== Gallus gallus GNMT Glycine N-methyltransferase ==

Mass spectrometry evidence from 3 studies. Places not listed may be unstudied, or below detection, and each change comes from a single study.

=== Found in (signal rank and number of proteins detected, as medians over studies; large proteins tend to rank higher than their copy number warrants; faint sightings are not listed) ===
liver | no. 180 of 3300 (2 studies, 150 to 210)
skeletal muscle | no. 140 of 1000 (1 study)
brain | no. 4300 of 6300 (1 study)